PAN6 – Pantoate--beta-alanine ligase, Saccharomyces cerevisiae

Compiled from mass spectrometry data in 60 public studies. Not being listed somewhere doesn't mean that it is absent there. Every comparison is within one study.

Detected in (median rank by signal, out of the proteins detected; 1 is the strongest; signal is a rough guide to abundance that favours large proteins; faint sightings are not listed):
* cultured cells [#1400 of 3500 (59 studies, middle half 1000 to 1700)]

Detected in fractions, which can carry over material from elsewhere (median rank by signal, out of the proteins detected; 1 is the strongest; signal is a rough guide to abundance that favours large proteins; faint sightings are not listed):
* cultured cells, cytosol [#630 of 2600 (1 study)]
* cultured cells, soluble fraction [#730 of 2700 (1 study)]

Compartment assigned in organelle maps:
* cytosol [yeast cells]

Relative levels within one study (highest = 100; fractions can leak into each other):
* fractions of cultured cells: whole 100, ER membranes, Rtn1 immunoisolation 52, crude membranes 31, carbonate-washed membranes 18
* fractions of cultured cells: cytosol 100, 3,000 g pellet 22, 1,000 g pellet 18, 6,000 g pellet 18, down to 78,000 g pellet 4

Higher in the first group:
* Saccharomyces cerevisiae cells | 37 °C for 60 min vs 25 °C, Hsf1-depleted Msn2/4-deleted cells | 1.8x (n=3)
* Saccharomyces cerevisiae cells | Hsf1 depletion with Msn2/Msn4 deletion vs wild type, at 37 °C for 60 min | 2.2x (n=3)
* Saccharomyces cerevisiae cells | Hsf1 depletion with Msn2/Msn4 deletion vs wild type, at 42 °C for 60 min | 1.7x (n=3)
* Saccharomyces cerevisiae cells | UPF3 deletion vs wild type | 2.1x (n=4)
* Saccharomyces cerevisiae W303-derived yeast cells | atg13 pho81 double deletion vs wild type, both under nitrogen starvation | 1.6x (n=3)
* clarified lysate of Saccharomyces cerevisiae BY4742 cells from log-phase culture | desiccated and rehydrated soluble fraction vs total lysate | 2.1x (n=3)

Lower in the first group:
* Saccharomyces cerevisiae chemostat cultures at dilution rate 0.2 per hour | nitrogen limitation (C/N 30) vs carbon limitation | 1.6x (n=2)
* Saccharomyces cerevisiae chemostat cultures at dilution rate 0.2 per hour | nitrogen limitation (C/N 50) vs carbon limitation | 1.9x (n=2)
* Saccharomyces cerevisiae chemostat cultures at dilution rate 0.2 per hour | nitrogen limitation (C/N 115) vs carbon limitation | 1.9x (n=2)

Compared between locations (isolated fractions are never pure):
* Saccharomyces cerevisiae cells expressing Elo3 bait grown in SCD complete medium | Elo3-isolated ER membranes vs whole cell lysate | 3.2x lower (n=3)
* Saccharomyces cerevisiae cells expressing Rtn1 bait grown in SCD complete medium | Rtn1-isolated ER membranes vs whole cell lysate | 3.1x lower (n=3)